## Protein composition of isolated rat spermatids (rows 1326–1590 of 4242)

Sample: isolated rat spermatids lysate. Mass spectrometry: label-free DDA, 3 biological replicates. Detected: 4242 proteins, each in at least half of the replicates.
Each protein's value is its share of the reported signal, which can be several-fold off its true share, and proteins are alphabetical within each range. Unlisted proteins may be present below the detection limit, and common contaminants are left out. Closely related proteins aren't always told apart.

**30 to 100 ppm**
Symbol	Protein name
A0A096XNM4	Cytochrome b
A0A0G2JZJ9	Uncharacterized protein
A0A0G2K613	Uncharacterized protein
Aamp	Aamp protein
Aarsd1	Alanyl-tRNA editing protein Aarsd1
Abat	4-aminobutyrate aminotransferase, mitochondrial
Abhd16a	Protein ABHD16A
Acaa1a	3-ketoacyl-CoA thiolase A, peroxisomal
Acr	Acrosin
Acsl1	Long-chain-fatty-acid--CoA ligase 1
Actr1a	Alpha-centractin
Actr3	Actin-related protein 3
Adam4	A disintegrin and metalloprotease domain 4
Adam5	Disintegrin and metalloproteinase domain-containing protein 5
Adprh	ADP-ribosylhydrolase ARH1
Adprhl2	ADP-ribosylhydrolase like 2
Adsl	Adenylosuccinate lyase
Adss	Adenylosuccinate synthetase isozyme 2
Afdn	Afadin
Akap9	A-kinase-anchoring protein 9
Akr1b8	
Aldh7a1	Alpha-aminoadipic semialdehyde dehydrogenase
Ampd2	AMP deaminase 2
Anapc1	Anaphase promoting complex subunit 1 (Predicted)
Ankrd36	Ankyrin repeat domain 36
Anp32b	Acidic leucine-rich nuclear phosphoprotein 32 family member B
Aplp2	Amyloid beta precursor like protein 2
Arhgap21	Rho GTPase-activating protein 21
Arhgef2	Rho guanine nucleotide exchange factor 2
Arhgef7	Rho guanine nucleotide exchange factor 7
Armc9	LisH domain-containing protein ARMC9
Atl3	Atlastin-3
Atp6v0d1	ATPase H+-transporting V0 subunit D1
Atp6v1e1	ATPase, H+ transporting, V1 subunit E isoform 1, isoform CRA_a
Atp6v1e2	ATPase H+-transporting V1 subunit E2
Bbs2	BBSome complex member BBS2
Birc6	Baculoviral IAP repeat-containing 6
Bola1	BolA family member 1
Bpnt1	3'(2'),5'-bisphosphate nucleotidase 1
Braf	B-Raf proto-oncogene, serine/threonine kinase
Brox	BRO1 domain-containing protein BROX
Btf3l4	Transcription factor BTF3
Bub3	BUB3 mitotic checkpoint protein
Cadm1	Cell adhesion molecule 1
Calr3	Calreticulin 3
Capg	Macrophage-capping protein
Capza1	F-actin-capping protein subunit alpha-1
Ccar2	Cell cycle and apoptosis regulator 2
Ccdc103	Coiled-coil domain-containing 103
Ccdc58	Coiled-coil domain containing 58 (Predicted), isoform CRA_c
Ccdc87	Coiled-coil domain containing 87
Cdc37l1	Hsp90 co-chaperone Cdc37-like 1
Cdc5l	CDC5 cell division cycle 5-like (S. pombe)
Cdk7	Cyclin-dependent kinase 7
Cdkn2aip	CDKN2A-interacting protein
Cep41	Centrosomal protein of 41 kDa
Cfap52	WDR16-like protein
Cfap70	Cilia and flagella-associated protein 70
Cfdp1	Craniofacial development protein 1
Chd1	Chromodomain helicase DNA-binding protein 1
Chd4	Chromodomain helicase DNA-binding protein 4
Chmp1a	Charged multivesicular body protein 1A
Chordc1	Cysteine and histidine-rich domain-containing protein 1
Clasp1	Cytoplasmic linker-associated protein 1
Cnot9	CCR4-NOT transcription complex subunit 9
Copg1	Coatomer subunit gamma-1
Cops7b	COP9 (Constitutive photomorphogenic) homolog, subunit 7b (Arabidopsis thaliana) (Predicted), isoform CRA_b
Coq6	Ubiquinone biosynthesis monooxygenase COQ6, mitochondrial
Coq8b	Atypical kinase COQ8B, mitochondrial
Coq9	Ubiquinone biosynthesis protein COQ9, mitochondrial
Cpt1b	Carnitine O-palmitoyltransferase 1, muscle isoform
Crym	Ketimine reductase mu-crystallin
Cstb	Cystatin-B
Ctdp1	CTD phosphatase subunit 1
Cyc1	Cytochrome c-1
Cycs	Cytochrome c, somatic
Dazap1	DAZ associated protein 1
Dcaf7	DDB1 and CUL4-associated factor 7
Dcaf8	DDB1- and CUL4-associated factor 8
Ddx1	ATP-dependent RNA helicase DDX1
Ddx19a	DEAD (Asp-Glu-Ala-Asp) box polypeptide 19a
Dhfr	Dihydrofolate reductase
Dnajc2	DnaJ (Hsp40) homolog, subfamily C, member 2
Drap1	Dr1-associated corepressor
Dst	Dystonin
Dync2h1	Cytoplasmic dynein 2 heavy chain 1
Dync2li1	Cytoplasmic dynein 2 light intermediate chain 1
Eef1e1	Eukaryotic translation elongation factor 1 epsilon 1
Eftud2	Elongation factor Tu GTP-binding domain-containing 2
Eif2b1	Translation initiation factor eIF-2B subunit alpha
Eif2b3	Translation initiation factor eIF2B subunit gamma
Eif4b	Eukaryotic translation initiation factor 4B
Exoc1	Exocyst complex component 1
Fam134a	Protein FAM134A
Fam185a	RGD1562135 protein
Fam71b	Protein FAM71B
Fank1	Fibronectin type 3 and ankyrin repeat domains 1 protein
Fbxw5	F-box/WD repeat-containing protein 5
Galk1	Galactokinase 1
Gdpd1	Glycerophosphodiester phosphodiesterase domain-containing protein 1
Gfm2	Ribosome-releasing factor 2, mitochondrial
Glud1	Glutamate dehydrogenase 1, mitochondrial
Gnpat	Dihydroxyacetone phosphate acyltransferase
Gstt3	Glutathione S-transferase, theta 3
Gtf2h1	General transcription factor IIH subunit 1
Gtf2i	General transcription factor II-I
H1-0	Histone H1.0
H1-5	Histone H1.5
Hibch	3-hydroxyisobutyryl-CoA hydrolase, mitochondrial
Hmga1	High mobility group protein HMG-I/HMG-Y
Hmgcs2	Hydroxymethylglutaryl-CoA synthase, mitochondrial
Hnrnpa0	Hypothetical protein LOC681410
Hnrnpab	Heterogeneous nuclear ribonucleoprotein A/B
Hoga1	4-hydroxy-2-oxoglutarate aldolase 1
Hsd17b12	Very-long-chain 3-oxoacyl-CoA reductase
Hsdl2	Hydroxysteroid dehydrogenase-like protein 2
Hsph1	Heat shock protein 105 kDa
Ift27	Intraflagellar transport 27
Ift46	Intraflagellar transport protein 46 homolog
Ilf2	Ilf2 protein
Invs	Inversin
Ipo13	Importin 13
Iqcb1	IQ calmodulin-binding motif containing 1 (Predicted), isoform CRA_a
Ist1	IST1 homolog
Itgb1	Integrin beta
Izumo1	Izumo sperm-egg fusion protein 1
Kif27	Kinesin-like protein KIF27
Klc2	Kinesin light chain 2
Knstrn	Small kinetochore-associated protein
Kntc1	Kinetochore associated 1 (Predicted)
Lamtor1	Ragulator complex protein LAMTOR1
Lancl1	Glutathione S-transferase LANCL1
Lbr	Delta(14)-sterol reductase LBR
Lin9	Lin-9 DREAM MuvB core complex component
LOC100362366	Small ribosomal subunit protein eS17
LOC497940	Similar to RIKEN cDNA 2810408A11
LOC683961	Similar to ribosomal protein S13
LOC691931	Family with sequence similarity 241 member A
Lrrc34	Leucine-rich repeat-containing protein 34
Lyplal1	Lysophospholipase-like 1
Lzic	Protein LZIC
M0R7E6	Uncharacterized protein
Magea11	Melanoma antigen family A, 11
Mat2b	Methionine adenosyltransferase 2 subunit beta
Mcat	Malonyl-CoA-acyl carrier protein transacylase
Mcm6	DNA helicase
Mlec	Malectin
Mlf1	Myeloid leukemia factor 1
Mob1b	MOB kinase activator 1B
Mroh2a	Uncharacterized protein
Mrpl12	Mitochondrial ribosomal protein L12
Msrb2	Methionine-R-sulfoxide reductase B2, mitochondrial
Mtmr2	Myotubularin related protein 2 (Predicted), isoform CRA_b
Ncapd2	Condensin complex subunit 1
Ncapg	Non-SMC condensin I complex, subunit G
Nckipsd	NCK-interacting protein with SH3 domain
Ncstn	Ncstn protein
Ndufb8	NADH dehydrogenase [ubiquinone] 1 beta subcomplex subunit 8, mitochondrial
Ndufs3	NADH dehydrogenase (Ubiquinone) Fe-S protein 3 (Predicted), isoform CRA_c
Nherf1	Na(+)/H(+) exchange regulatory cofactor NHE-RF1
Nipsnap3a	Nipsnap homolog 3A (C. elegans)
Nme7	Nucleoside diphosphate kinase homolog 7
Nploc4	Nuclear protein localization protein 4 homolog
Nt5c3b	7-methylguanosine phosphate-specific 5'-nucleotidase
Nt5e	5'-nucleotidase
Ntpcr	Nucleoside-triphosphatase, cancer-related
Nup153	Nuclear pore complex protein Nup153
Nup35	Nucleoporin NUP53
Opa1	Dynamin-like GTPase OPA1, mitochondrial
Osbpl10	Oxysterol-binding protein
P56571	ES1 protein homolog, mitochondrial
Pebp4	Phosphatidylethanolamine-binding protein 4
Pgm3	Pgm3 protein
Phf2	PHD finger protein 2
Pmm2	Phosphomannomutase
Pnn	Pinin, desmosome-associated protein
Pnpt1	Polyribonucleotide nucleotidyltransferase 1
Ppp1r11	E3 ubiquitin-protein ligase PPP1R11
Ppp1r32	Protein phosphatase 1 regulatory subunit 32
Ppp4c	Serine/threonine-protein phosphatase
Prpf19	Pre-mRNA-processing factor 19
Prpsap2	Phosphoribosyl pyrophosphate synthase-associated protein 2
Prrc2a	Protein PRRC2A
Prss37	Protease, serine, 37
Prss42	Protease, serine, 42
Pygb	Alpha-1,4 glucan phosphorylase
R3hcc1	R3H domain and coiled-coil-containing 1
Rab33b	RAB33B, member RAS oncogene family
Rab4b	Ras-related protein Rab-4B
Rab5b	RAB5B, member RAS oncogene family
Rab8a	small monomeric GTPase
Rac1	Ras-related C3 botulinum toxin substrate 1
Rad23a	RAD23 homolog A, nucleotide excision repair protein
Rae1	mRNA export factor
RGD1310819	Similar to putative protein (5S487)
RGD1559891	Family with sequence similarity 9, member C
Rhoa	RhoA
Rnf214	Ring finger protein 214
Rprd1b	Regulation of nuclear pre-mRNA domain containing 1B
Rps6	Small ribosomal subunit protein eS6
Rrm1	Ribonucleoside-diphosphate reductase
Sars	Serine--tRNA ligase, cytoplasmic
Scml2	Sex comb on midleg-like 2 (Drosophila)
Sec61a1	Protein transport protein Sec61 subunit alpha isoform 1
Sec63	SEC63 homolog, protein translocation regulator
Sel1l	Protein sel-1 homolog 1
Sept10	Septin-10
Serbp1	Plasminogen activator inhibitor 1 RNA-binding protein
Sh2d4a	SH2 domain-containing protein 4A
Sh3bgrl3	SH3 domain-binding glutamic acid-rich-like protein 3
Shmt2	Serine hydroxymethyltransferase
Sirt1	NAD-dependent protein deacetylase sirtuin-1
Slc16a1	Monocarboxylate transporter 1
Slc41a3	Solute carrier family 41 member 3
Slc4a1ap	Solute carrier family 4 member 1 adaptor protein
Slc7a5	Large neutral amino acids transporter small subunit 1
Slmap	Sarcolemmal membrane-associated protein
Smc2	Structural maintenance of chromosomes protein
Smim26	Small integral membrane protein 26
Snrnp200	U5 small nuclear ribonucleoprotein 200 kDa helicase
Spag6	Sperm associated antigen 6 (Predicted)
Spcs3	Signal peptidase complex subunit 3
Ssx2ip	Afadin- and alpha-actinin-binding protein
Strn3	Striatin-3
Stx18	Syntaxin-18
Suclg2	Succinate--CoA ligase
Sumo1	Small ubiquitin-related modifier 1
Syap1	Synapse associated protein 1, isoform CRA_a
Syngr2	Synaptogyrin-2
Taf7l	TATA-box-binding protein-associated factor 7-like
Tbcc	Tubulin folding cofactor C
Tbl2	RCG21429, isoform CRA_b
Tcam1	Tcam1 protein
Tcea1	Transcription elongation factor A protein 1
Tekt1	Tektin-1
Tmco1	Calcium load-activated calcium channel
Tmem206	Transmembrane protein 206
Tollip	Toll-interacting protein
Tomm40	Mitochondrial import receptor subunit TOM40 homolog
Top2a	DNA topoisomerase 2
Tpgs1	Tubulin polyglutamylase complex subunit 1
Tpp1	Tripeptidyl peptidase I
Trappc4	RCG58353, isoform CRA_e
Trappc5	Similar to trafficking protein particle complex 5 (Predicted)
Trappc8	Similar to TRS85 homolog (Predicted)
Tsc22d1	TSC22 domain family protein 1
Tsga10	Tsga10 protein
Ttc1	Tetratricopeptide repeat domain 1
Ube4b	Ubiquitination factor E4B
Ubfd1	Similar to D7Wsu128e protein
Ubl4a	Ubiquitin-like protein 4A
Ubl7	Bone marrow stromal cell-derived ubiquitin-like protein
Ubxn1	UBX domain-containing protein 1
Ubxn6	UBX domain protein 6
Ufc1	Ufm1-conjugating enzyme 1, isoform CRA_a
Uqcrc1	Cytochrome b-c1 complex subunit 1, mitochondrial
Vapb	Vesicle-associated membrane protein-associated protein B
Wasl	Actin nucleation-promoting factor WASL
Wdr47	WD repeat domain 47
Xpo6	Exportin 6
Ykt6	Synaptobrevin homolog YKT6
Zc2hc1b	Zinc finger, C2HC-type-containing 1B
Zc3h18	Zinc finger CCCH domain-containing protein 18
Zdhhc13	Palmitoyltransferase
Zfp385a	Zinc finger protein 385A